# MGAL_10B024598 H(+)-transporting two-sector ATPase, Mytilus galloprovincialis

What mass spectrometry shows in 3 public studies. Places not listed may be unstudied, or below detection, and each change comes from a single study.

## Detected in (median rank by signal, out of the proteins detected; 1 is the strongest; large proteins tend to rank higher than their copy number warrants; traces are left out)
* hemocytes  no. 120 of 1100 (1 study)
* gill  no. 310 of 3600 (1 study)
* oocytes  no. 450 of 2700 (1 study)